CTHT_0055830 (UBX domain-containing protein), Chaetomium thermophilum [G0SC40]

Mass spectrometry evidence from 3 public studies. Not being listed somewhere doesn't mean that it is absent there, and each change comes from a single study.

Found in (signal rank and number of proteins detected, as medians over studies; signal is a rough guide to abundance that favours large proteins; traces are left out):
cultured cells: rank 2000 of 5000 (1 study)
mycelium: rank 2200 of 3700 (1 study)

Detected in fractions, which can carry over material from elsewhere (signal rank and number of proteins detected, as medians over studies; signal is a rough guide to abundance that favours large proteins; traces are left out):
cultured cells, high-molecular-weight SEC fractions: rank 410 of 3000 (1 study)